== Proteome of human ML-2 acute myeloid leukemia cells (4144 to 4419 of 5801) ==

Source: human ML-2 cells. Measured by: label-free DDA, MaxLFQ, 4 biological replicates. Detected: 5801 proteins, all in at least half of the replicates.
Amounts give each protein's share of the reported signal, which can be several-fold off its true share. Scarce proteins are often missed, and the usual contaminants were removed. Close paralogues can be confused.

Gene	Accession	Amount (ppm)
VAMP4	O75379	15
GNAQ	P50148	15
TTC9C	Q8N5M4	15
HEATR3	Q7Z4Q2	15
NOTCH1	P46531	15
ARHGAP25	P42331	15
SRFBP1	Q8NEF9	15
ARSA	P15289	15
MT-CYB	P00156	15
DSCC1	Q9BVC3	15
IGF2BP1	Q9NZI8	15
SLC27A4	Q6P1M0	15
ARHGEF40	Q8TER5	15
KLHDC4	Q8TBB5	15
FBXO30	Q8TB52	15
SLC25A40	Q8TBP6	15
CDIPT	O14735	15
ITPR3	Q14573	15
NAA20	P61599	15
PON2	G3XAK4	15
NDUFA2	O43678	15
AGPAT2	O15120	15
ASCC1	Q8N9N2	15
UAP1	Q16222	15
PREPL	Q4J6C6	15
NFKBIB	Q15653	15
RSRC1	Q96IZ7	15
SCAP	Q12770	15
ZNF768	Q9H5H4	15
PNISR	Q8TF01	15
NCAPH2	Q6IBW4	15
ITPRIP	Q8IWB1	15
UQCC1	Q9NVA1	15
NDUFAF7	Q7L592	15
TPRKB	Q9Y3C4	15
CLP1	Q92989	15
ZNF146	Q15072	14
NPRL2	Q8WTW4	14
BAG3	O95817	14
DHX33	Q9H6R0	14
CCS	O14618	14
DTD1	Q8TEA8	14
TUBGCP4	Q9UGJ1	14
KDM3A	Q9Y4C1	14
PATZ1	Q9HBE1	14
STX18	Q9P2W9	14
RRM2B	Q7LG56	14
STAM2	O75886	14
PPP1R21	Q6ZMI0	14
ZNF629	Q9UEG4	14
NUDT7	P0C024	14
CRYL1	Q9Y2S2	14
PIN4	Q9Y237	14
PAXIP1	Q6ZW49	14
POGK	Q9P215	14
NXT2	Q9NPJ8	14
ARL15	Q9NXU5	14
PINX1	Q96BK5	14
RFLNB	Q8N5W9	14
RRAGA/RRAGB	Q7L523	14
CDAN1	Q8IWY9	14
TAF4	O00268	14
PIP4K2B	P78356	14
NDUFS4	O43181	14
GCOM1	H8Y6P7	14
TTI2	Q6NXR4	14
CHUK	O15111	14
MKRN2	Q9H000	14
BRCA1	P38398	14
PMS2	P54278	14
GAS6	Q14393	14
BORCS6	Q96GS4	14
WARS2	Q9UGM6	14
MIS12	Q9H081	14
NFKBIE	O00221	14
SENP3	Q9H4L4	14
PSD4	Q8NDX1	14
ZNF592	Q92610	14
OFD1	O75665	14
ZNF281	Q9Y2X9	14
ZNF280C	Q8ND82	14
TRAPPC10	P48553	14
HMG20B	Q9P0W2	14
MPRIP	Q6WCQ1	14
BUB1	O43683	14
SYNGR1	O43759	14
RBMS1	P29558	14
TREX1	Q9NSU2	14
CHMP3	Q9Y3E7	14
EIF1AD	Q8N9N8	14
PC	P11498	14
POLR3D	P05423	14
EMILIN1	Q9Y6C2	14
HAUS5	O94927	14
MED4	Q9NPJ6	14
C12orf57	Q99622	14
GOLGA4	Q13439	14
HSH2D	Q96JZ2	14
MNAT1	P51948	14
MAU2	Q9Y6X3	14
PACS1	Q6VY07	14
TEX30	Q5JUR7	14
SCFD2	Q8WU76	14
MED17	Q9NVC6	14
NAGLU	P54802	14
USP28	Q96RU2	14
GAMT	Q14353	14
AGAP2	Q99490	14
GAS7	O60861	14
CENPE	Q02224	14
ARL8A	Q96BM9	14
RAB13	P51153	14
BCL10	O95999	14
HAUS1	Q96CS2	14
RUSF1	Q96GQ5	14
CCDC137	Q6PK04	14
SYVN1	Q86TM6	14
TRMT61A	Q96FX7	14
PARP14	Q460N5	14
AFG2B	Q9BVQ7	14
TUT1	Q9H6E5	14
TRANK1	O15050	14
VPS39	Q96JC1	14
NMNAT3	Q96T66	14
DOK2	O60496	14
CBLL1	Q75N03	14
ZNF24	P17028	14
UVRAG	Q9P2Y5	14
STX12	Q86Y82	14
ZNF318	Q5VUA4	14
LIG4	P49917	14
AAMDC	Q9H7C9	13
RRN3	Q9NYV6	13
BLOC1S2	Q6QNY1	13
F8A1	P23610	13
ZNFX1	Q9P2E3	13
GABARAP	O95166	13
PDPK1/PDPK2P	O15530	13
SLAIN2	Q9P270	13
CHPF2	Q9P2E5	13
RABIF	P47224	13
DCTN6	O00399	13
PPOX	P50336	13
INTS8	Q75QN2	13
PPP2R5A	Q15172	13
CBX8	Q9HC52	13
SYF2	O95926	13
CETN3	O15182	13
F11R	Q9Y624	13
COQ3	Q9NZJ6	13
CDK8	P49336	13
RASA2	Q15283	13
LMAN2L	Q9H0V9	13
NLRP2	Q9NX02	13
FN3KRP	Q9HA64	13
CHCHD6	Q9BRQ6	13
CNNM3	Q8NE01	13
NR2C2AP	Q86WQ0	13
RPP38	P78345	13
AP1S2	P56377	13
AURKA	O14965	13
ACYP1	P07311	13
NMNAT1	Q9HAN9	13
STX16	O14662	13
ERCC3	P19447	13
HINT3	Q9NQE9	13
EIF2AK4	Q9P2K8	13
TMEM160	Q9NX00	13
CWC25	Q9NXE8	13
ANKS1A	Q92625	13
TDRD3	Q9H7E2	13
FOXRED1	Q96CU9	13
MECR	Q9BV79	13
FHIP2A	Q5W0V3	13
ABT1	Q9ULW3	13
TMEM87A	Q8NBN3	13
NEMP1	O14524	13
SMARCD1	Q96GM5	13
RSBN1	Q5VWQ0	13
SPTY2D1	Q68D10	13
HELZ	P42694	13
SFT2D2	O95562	13
PLD1	Q13393	13
SLC38A2	Q96QD8	13
CCDC90B	Q9GZT6	13
WDR48	Q8TAF3	13
THADA	Q6YHU6	13
MGAT1	P26572	13
SETMAR	Q53H47	13
NAT1	P18440	13
INPP1	P49441	13
WBP4	O75554	13
TBC1D24	Q9ULP9	13
INTS10	Q9NVR2	13
MIS18A	Q9NYP9	13
PARP10	Q53GL7	13
NXF3	Q9H4D5	13
NSMCE3	Q96MG7	13
STX17	P56962	13
MEAF6	Q9HAF1	13
ZNF830	Q96NB3	13
SMIM11	P58511	13
HDAC10	Q969S8	13
APTX	Q7Z2E3	13
AP1S1	P61966	13
GTF2H2/GTF2H2C	Q13888	13
CD46	P15529	13
TMEM179B	Q7Z7N9	13
ATP11B	Q9Y2G3	13
KLC2	Q9H0B6	13
PDLIM2	Q96JY6	13
OMA1	Q96E52	13
CHEK2	O96017	13
GET4	Q7L5D6	13
VTI1A	Q96AJ9	13
RUFY3	Q7L099	13
TRAPPC4	Q9Y296	13
CLEC3B	P05452	13
SKAP2	O75563	13
MAP2K7	O14733	13
PIP4P1	Q86T03	13
KAT2A	Q92830	13
NDUFA12	Q9UI09	13
COG8	Q96MW5	13
NDUFA3	O95167	13
MAN2B2	Q9Y2E5	13
PDCD2L	Q9BRP1	13
EHHADH	Q08426	13
TMPPE	Q6ZT21	13
SUPT4H1	P63272	13
OPA3	Q9H6K4	13
CD151	P48509	13
ORC6	Q9Y5N6	13
SPPL2A	Q8TCT8	13
LMF2	Q9BU23	13
WIPI2	Q9Y4P8	12
PURB	Q96QR8	12
GDPGP1	Q6ZNW5	12
MMGT1	Q8N4V1	12
E2F4	Q16254	12
GEMIN2	O14893	12
CFAP298	P57076	12
ANKRD35	Q8N283	12
GALC	P54803	12
SLC35F6	Q8N357	12
FARS2	O95363	12
ECSIT	Q9BQ95	12
KHDC4	Q7Z7F0	12
LAMTOR2	Q9Y2Q5	12
DROSHA	Q9NRR4	12
ZFPL1	O95159	12
SPRYD4	Q8WW59	12
KATNA1	O75449	12
ZNF330	Q9Y3S2	12
LPCAT4	Q643R3	12
SIRT2	Q8IXJ6	12
ZNF346	Q9UL40	12
LGALS9	O00182	12
VAV3	Q9UKW4	12
TYROBP	O43914	12
TBC1D1	Q86TI0	12
ATF2	P15336	12
PIGG	Q5H8A4	12
HIRA	P54198	12
RPUSD3	Q6P087	12
MICU2	Q8IYU8	12
JUND	P17535	12
MITD1	Q8WV92	12
CENPB	P07199	12
CDK2AP1/CDK2AP2	O14519	12
GLE1	Q53GS7	12
POMP	Q9Y244	12
FBXO4	Q9UKT5	12
SDSL	Q96GA7	12
LRIF1	Q5T3J3	12
CHCHD5	Q9BSY4	12